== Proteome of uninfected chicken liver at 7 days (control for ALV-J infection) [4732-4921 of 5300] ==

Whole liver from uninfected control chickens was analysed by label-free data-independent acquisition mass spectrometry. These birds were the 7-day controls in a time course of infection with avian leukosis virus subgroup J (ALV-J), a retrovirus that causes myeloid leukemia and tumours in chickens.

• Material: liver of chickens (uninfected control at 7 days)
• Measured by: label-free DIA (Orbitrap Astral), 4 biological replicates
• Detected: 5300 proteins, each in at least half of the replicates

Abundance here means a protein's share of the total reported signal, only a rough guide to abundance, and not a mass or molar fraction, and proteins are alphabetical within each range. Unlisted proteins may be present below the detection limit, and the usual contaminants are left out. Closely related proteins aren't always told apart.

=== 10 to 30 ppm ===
• ANAPC5 (Anaphase-promoting complex subunit 5) [Q5ZKK3]
• ANKRD46 (Ankyrin repeat domain 46) [A0A1D5PRA5]
• ARHGEF2 (Rho/Rac guanine nucleotide exchange factor 2) [A0A8V1A3N6]
• ATP2C1 (Calcium-transporting ATPase) [A0A8V0Z072]
• BCL7B (BAF chromatin remodeling complex subunit BCL7B) [A0A8V1AIU5]
• DPH1 (2-(3-amino-3-carboxypropyl)histidine synthase subunit 1) [Q5ZHX9]
• GLOD5 (Glyoxalase domain-containing protein 5) [A0A8V0YGJ6]
• LOC121108155 (Protein root UVB sensitive/RUS domain-containing protein) [A0A8V0X8J2]
• PRKCD (Protein kinase C delta type) [A0A1D5PXN4]
• PTPRK (protein-tyrosine-phosphatase) [A0A8V0XDX7]
• RBPMS2 (RNA-binding protein with multiple splicing 2) [Q9W6I1]
• RPAP1 (RNA polymerase II associated protein 1) [A0A8V0ZBS1]
• SGK3 (Serum/glucocorticoid regulated kinase family, member 3) [A0A8V0XBS7]

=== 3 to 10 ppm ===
• A0A8V0YXN0 (V-set and immunoglobulin domain containing 4)
• A0A8V1A3B5 (Ig-like domain-containing protein)
• A0A8V1A6M7 (CP2J2 protein)
• A0A8V1A8K7 (PH domain-containing protein)
• ACTN2 (Alpha-actinin-2) [P20111]
• ADAM17 (ADAM metallopeptidase domain 17) [A0A8V0XDF8]
• ADAP2 (ArfGAP with dual PH domains 2) [A0A1D5P437]
• AFAP1L2 (Actin filament associated protein 1 like 2) [A0A8V0ZHY8]
• AGAP1 (ArfGAP with GTPase domain, ankyrin repeat and PH domain 1) [A0A8V0YF23]
• AKAP12 (A-kinase anchoring protein 12) [A0A8V0XIT7]
• ALAS1 (5-aminolevulinate synthase, non-specific, mitochondrial) [P07997]
• ANKRD17 (Ankyrin repeat domain 17) [A0A8V0XJW5]
• ANKRD28 (Ankyrin repeat domain 28) [A0A3Q2U8S7]
• AOAH (Acyloxyacyl hydrolase) [A0A8V0YXG6]
• AP1AR (Adaptor related protein complex 1 associated regulatory protein) [A0A8V0XBT2]
• AP4B1 (AP complex subunit beta) [A0A8V1A958]
• APP (Amyloid-beta A4 protein) [A0A8V0YAY1]
• ARHGEF16 (Rho guanine nucleotide exchange factor 16) [A0A8V0ZCQ6]
• ARHGEF7 (Rho guanine nucleotide exchange factor 7) [A0A3Q2TZR1]
• ARL6IP5 (PRA1 family protein 3) [Q5F433]
• ATAD2B (ATPase family AAA domain containing 2B) [A0A1D5PXZ4]
• ATG5 (Autophagy protein 5) [Q5ZHW2]
• ATL1 (Atlastin-1) [A0A1L1RNI5]
• BLOC1S4 (Biogenesis of lysosomal organelles complex 1 subunit 4) [A0A8V0XQL1]
• BLZF1 (Basic leucine zipper nuclear factor 1) [A0A8V0XQG4]
• BTK (Tyrosine-protein kinase BTK) [Q8JH64]
• C12orf29 (RNA ligase 1) [A0A1L1RLE3]
• C3orf38 (Chromosome 3 open reading frame 38) [E1C7U8]
• CAMK1D (Calcium/calmodulin dependent protein kinase ID) [A0A8V0XN80]
• CAMKK2 (Protein kinase domain-containing protein) [A0A8V1A1Z2]
• CAPN2 (Calpain-2 catalytic subunit) [Q92178]
• CBFB (Core-binding factor beta subunit) [F1NQP4]
• CCDC90B (Coiled-coil domain containing 90B) [A0A8V0XXC7]
• CDH13 (Cadherin-13) [P33150]
• CHD2 (DNA helicase) [A0A8V0Z847]
• CLASP1 (Cytoplasmic linker associated protein 1) [A0A1D5NYY2]
• CLCN7 (Chloride channel protein) [A0A1D5PP90]
• COIL (Coilin) [A0A8V1APB5]
• COX10 (Protoheme IX farnesyltransferase, mitochondrial) [Q5ZJY8]
• CTU2 (Cytoplasmic tRNA 2-thiolation protein 2) [A0A3Q2U523]
• CYBA (Cytochrome b-245 light chain) [A0A8V0XYC8]
• DCAF1 (DDB1 and CUL4 associated factor 1) [A0A1D5NW92]
• DDX31 (ATP-dependent RNA helicase) [A0A8V1AHR5]
• DDX52 (Probable ATP-dependent RNA helicase DDX52) [A0A8V1AJU6]
• DENND6A (Protein DENND6A) [Q5F3L4]
• DFFA (DNA fragmentation factor subunit alpha) [A0A8V0YXQ9]
• DHRS11 (Dehydrogenase/reductase SDR family member 11) [Q71R50]
• DIS3L (DIS3-like exonuclease 1) [A0A8V0Z3V0]
• DNAAF5 (Dynein axonemal assembly factor 5) [A0A8V0ZGV1]
• DPY19L1 (Uncharacterized protein) [A0A3Q3AG59]
• EHBP1 (EH domain binding protein 1) [A0A8V0YQ54]
• ELP2 (Elongator complex protein 2) [A0A8V0XTD3]
• FAM129A (Family with sequence similarity 129 member A) [A0A8V0Y640]
• FAM210B (Family with sequence similarity 210 member B) [A0A8V0YR93]
• FAM8A1 (Family with sequence similarity 8 member A1) [A0A8V0Y9Z8]
• FARP2 (FERM, ARH/RhoGEF and pleckstrin domain protein 2) [A0A8V0ZMQ1]
• FAS (Tumor necrosis factor receptor superfamily member 6) [A0A8V0ZU18]
• FAXDC2 (Fatty acid hydroxylase domain containing 2) [A0A8V0YTA5]
• FBXO21 (F-box protein 21) [A0A8V0X306]
• FCHSD1 (FCH and double SH3 domains 1) [A0A3Q2UHN7]
• FLI1 (Fli-1 proto-onco, ETS transcription factor) [A0A1D5PED3]
• FOCAD (Focadhesin) [A0A8V0YGL2]
• GEMIN4 (Gem nuclear organelle associated protein 4) [A0A8V1ANR2]
• GLTP (Glycolipid transfer protein) [A0A8V0Z9Y5]
• GOLM1 (Golgi membrane protein 1) [A0A8V0XUQ5]
• GRTP1 (Growth hormone regulated TBC protein 1) [A0A8V0YHW7]
• HDAC3 (Histone deacetylase 3) [P56520]
• HEPH (ferroxidase) [A0A8V0YZM3]
• HEXIM1 (HEXIM P-TEFb complex subunit 1) [A0A8V1A277]
• HNF4beta (Hepatic nuclear factor 4beta) [A0A8V0XZU7]
• INPP4A (phosphatidylinositol-3,4-bisphosphate 4-phosphatase) [A0A1D5PSA2]
• ITGA9 (Integrin subunit alpha 9) [A0A1D5PQP8]
• KIAA0100 (Bridge-like lipid transfer protein family member 2) [A0A8V1AME7]
• KIAA0319L (KIAA0319 like) [A0A8V0YLA5]
• KIF13A (Kinesin family member 13A) [A0A8V0XPK0]
• KRTCAP3 (Keratinocyte associated protein 3) [A0A8V0Y1F6]
• LIPT1 (Lipoyltransferase 1) [A0A8V0YTB2]
• LOC112533497 (Acyltransferase) [A0A8V0XB45]
• LOC121106913 (Ral guanine nucleotide dissociation stimulator like 2) [A0A8V0XAD7]
• LOC121108659 (Choline/carnitine acyltransferase domain-containing protein) [A0A8V0X299]
• LOC422320 (Ligand of Numb protein X 2-like) [A0A8V0YG99]
• LPCAT1 (Lysophosphatidylcholine acyltransferase 1) [A0A8V0XTC0]
• LRSAM1 (Leucine rich repeat and sterile alpha motif containing 1) [A0A8V1A6K1]
• MAP2K2 (Dual specificity mitogen-activated protein kinase kinase 2) [Q90891]
• MFSD5 (Molybdate-anion transporter) [A0A1D5PLZ5]
• MICU1 (Calcium uptake protein 1, mitochondrial) [A0A8V0ZCW5]
• MIER1 (Mesoderm induction early response protein 1) [Q5ZKT9]
• MINOS1 (MICOS complex subunit MIC10) [A0A8V0Z846]
• MMP2 (72 kDa type IV collagenase) [Q90611]
• MMRN1 (Multimerin 1) [A0A8V0XTP5]
• MON1A (Vacuolar fusion protein MON1 homolog A) [Q5ZIH2]
• MRM3 (RNA 2-O ribose methyltransferase substrate binding domain-containing protein) [A0A8V1AKP0]
• MTERF3 (Transcription termination factor 3, mitochondrial) [Q5ZJC8]
• MTG1 (Mitochondrial GTPase 1) [A0A8V0ZIK8]
• MTG2 (Mitochondrial ribosome associated GTPase 2) [F1NVX4]
• MTMR6 (Myotubularin related protein 6) [A0A8V0XJU8]
• MTMR8 (Phosphatidylinositol-3,5-bisphosphate 3-phosphatase MTMR8) [Q5F452]
• NBEAL2 (Neurobeachin like 2) [A0A8V0ZYP2]
• NCAPD2 (Condensin complex subunit 1) [A0A8V0ZNF6]
• NDOR1 (NADPH-dependent diflavin oxidoreductase 1) [A0A8V1AE61]
• NELFA (Negative elongation factor complex member A) [A0A8V0Z4C5]
• NFKB1 (Nuclear factor NF-kappa-B p105 subunit) [Q04861]
• NFKBIB (NFKB inhibitor beta) [A0A8V0XWC2]
• NME7 (NME/NM23 family member 7) [A0A8V0XQQ9]
• NT5E (5'-nucleotidase) [A0A8V0XC92]
• OCLN (Occludin) [Q91049]
• OSBPL10 (Oxysterol-binding protein) [A0A8V0X532]
• P2RX7 (P2X purinoceptor) [A0A8V1A1T0]
• P3H1 (Prolyl 3-hydroxylase 1) [Q6JHU8]
• PACS2 (Phosphofurin acidic cluster sorting protein 2) [A0A8V0YLD3]
• PANK4 (4'-phosphopantetheine phosphatase) [A0A8V0Z4N5]
• PATL1 (Protein PAT1 homolog 1) [A0A8V0ZKB8]
• PDGFRB (receptor protein-tyrosine kinase) [A0A8V0YR59]
• PHAF1 (Phagosome assembly factor 1) [A0A8V0ZSE2]
• PIK3CD (phosphatidylinositol-4,5-bisphosphate 3-kinase) [A0A8V0YSR3]
• PLCG2 (1-phosphatidylinositol 4,5-bisphosphate phosphodiesterase gamma) [A0A1D5PHP4]
• PLEKHO2 (Pleckstrin homology domain containing O2) [A0A8V0Z2W5]
• POLD1 (DNA polymerase) [A0A8V0X331]
• PPCDC (Phosphopantothenoylcysteine decarboxylase) [A0A8V0ZNQ6]
• PPIL2 (RING-type E3 ubiquitin transferase) [A0A8V0ZS62]
• PPT2 (Palmitoyl-protein thioesterase 2) [A0A8V0X6M7]
• PRKCI (Protein kinase C) [A0A8V0YQP7]
• PTGFRN (Prostaglandin F2 receptor inhibitor) [A0A8V0XT28]
• PXDC1 (PX domain containing 1) [A0A8V0YAG3]
• PXDN (Peroxidasin) [A0A8V0XDJ1]
• RAB11FIP3 (RAB11 family interacting protein 3) [A0A8V0YYA0]
• RABL3 (Rab-like protein 3) [Q5ZKR4]
• RANBP9 (RAN binding protein 9) [A0A8V0Y811]
• RAP2A (small monomeric GTPase) [E1BQI2]
• RFC3 (Replication factor C subunit 3) [A0A8V0XLL1]
• RHAG (Ammonium transporter Rh type A) [A0A8V0XVT7]
• RHPN2 (Rhophilin-2) [A0A8V1A0H8]
• RPP14 (Hydroxyacyl-thioester dehydratase type 2) [A0A8V0ZFV6]
• RSRC2 (Arginine/serine-rich coiled-coil protein 2) [A0A1L1RM69]
• SCAF11 (SR-related CTD associated factor 11) [A0A1D5PYN0]
• SIPA1 (Signal-induced proliferation-associated 1) [A0A8V0X346]
• SLC25A39 (Mitochondrial glutathione transporter SLC25A39) [A0A8V1A7V9]
• SLC35B1 (Solute carrier family 35 member B1) [Q8AWB6]
• SLC35F6 (Solute carrier family 35 member F6) [A0A8V0Y0J7]
• SLC46A1 (Proton-coupled folate transporter) [F1NJ67]
• SNX24 (Sorting nexin 24) [A0A3Q3AQ46]
• SOS1 (SOS Ras/Rac guanine nucleotide exchange factor 1) [A0A1D5PEZ2]
• SP3 (Transcription factor Sp3) [Q90WR8]
• SPOUT1 (SPOUT domain containing methyltransferase 1) [A0A1L1RXE7]
• SSH3 (protein-serine/threonine phosphatase) [A0A8V0ZU36]
• STXBP5 (Syntaxin binding protein 5) [A0A3Q2UIP6]
• SUGP1 (SURP and G-patch domain containing 1) [A0A8V1AJ25]
• SYNGR3 (Synaptogyrin) [Q5ZLN6]
• SZRD1 (SUZ RNA-binding domain-containing) [Q5ZK25]
• TICAM1 (TIR domain-containing adapter molecule 1) [A0A8V1A9A0]
• TIMD4 (T cell immunoglobulin and mucin domain containing 4) [A0A8V0Z0T6]
• TMCC1 (Transmembrane and coiled-coil domain family 1) [A0A8V0ZN04]
• TMEM165 (GDT1 family protein) [A0A8V0YS23]
• TMEM199 (Transmembrane protein 199) [A0A8V1ANL7]
• TOE1 (Target of EGR1, exonuclease) [F1N9P8]
• TRIM9 (RING-type E3 ubiquitin transferase) [A0A3Q2U2G8]
• TRRAP (Transformation/transcription domain associated protein) [A0A8V0ZNI1]
• TRUB2 (TruB pseudouridine synthase family member 2) [F1NEP1]
• TXLNA (Taxilin alpha) [A0A3Q3B2W9]
• UBE2E1 (E2 ubiquitin-conjugating enzyme) [A0A8V0X324]
• UBE2U (Ubiquitin-conjugating enzyme E2 C) [R4GJY8]
• UBR1 (E3 ubiquitin-protein ligase) [A0A8V0ZM17]
• UBTD2 (Ubiquitin domain containing 2) [A0A1D5P5V6]
• UPP2 (Uridine phosphorylase) [A0A8V0YEW4]
• UROS (uroporphyrinogen-III synthase) [A0A8V0XGT2]
• UTP6 (UTP6, small subunit processome component) [A0A8V1AJA3]
• VASN (Vasorin) [A0A8V0YQ88]
• VPS18 (Vacuolar protein sorting-associated protein 18 homolog) [A0A8V0ZV67]
• WDR7 (WD repeat domain 7) [A0A1D5PJ83]
• WDR70 (WD repeat-containing protein 70) [A0A8V0YAW6]
• WDTC1 (WD and tetratricopeptide repeats 1) [A0A3Q2UEB8]
• WRNIP1 (WRN helicase interacting protein 1) [A0A8V0YDY1]
• XPA (DNA repair protein complementing XP-A cells homolog) [P27089]
• YOD1 (Ubiquitin thioesterase OTU1) [Q5F3A6]
• ZCCHC6 (Zinc finger CCHC-type containing 6) [A0A8V0XX15]
• ZMYND11 (Zinc finger MYND-type containing 11) [A0A1D5PNL6]
• ZYG11A (Zyg-11 family member B, cell cycle regulator) [A0A8V1A8S4]